Sus scrofa Guanine nucleotide-binding protein-like 1 (GNL1) [A0A5G2QV73]

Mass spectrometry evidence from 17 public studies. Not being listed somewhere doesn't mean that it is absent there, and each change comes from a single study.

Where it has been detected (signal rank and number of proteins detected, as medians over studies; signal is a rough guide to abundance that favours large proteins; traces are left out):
pancreatic ductal organoids: #730 of 8300 (1 study)
pituitary gland: #840 of 6400 (1 study)
caudate nucleus: #860 of 5100 (1 study)
cerebral cortex: #940 of 4600 (1 study)
anterior pituitary cells: #2100 of 6400 (1 study)
lung: #2200 of 6100 (1 study)
heart left ventricle: #1800 of 3500 (1 study)
granulosa cells: #1900 of 3700 (2 studies, 1800 to 2000)
lung: #2200 of 4600 (1 study)
right atrium: #2600 of 5200 (1 study)
endometrium: #2600 of 5100 (1 study)
pancreas: #3000 of 6500 (2 studies, 2700 to 3200)
liver: #2800 of 5600 (1 study)
left atrium: #2700 of 5200 (1 study)
kidney: #2300 of 3300 (1 study)
left ventricle: #2900 of 5000 (1 study)
right ventricle: #3100 of 5000 (1 study)

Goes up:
Duchenne muscular dystrophy model (DMD exon 52 deletion) vs wild type [skeletal muscle (tibialis cranialis) of 3.5-month-old pigs]: 1.5-fold (n=3)

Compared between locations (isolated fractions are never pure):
jejunum vs proximal colon [gastrointestinal mucus of adult pig]: 1.6-fold lower (n=3)